Title: Felis catus EFEMP1 EGF containing fibulin extracellular matrix protein 1

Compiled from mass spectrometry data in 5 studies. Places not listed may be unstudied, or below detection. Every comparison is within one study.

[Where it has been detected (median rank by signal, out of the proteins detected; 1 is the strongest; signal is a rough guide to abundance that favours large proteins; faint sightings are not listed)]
- blood serum | no. 140 of 860 (2 studies, 82 to 190)
- urine | no. 83 of 200 (1 study)
- connective tissue | no. 420 of 1800 (1 study)
- renal medulla | no. 710 of 2400 (1 study)
- renal cortex | no. 980 of 2600 (1 study)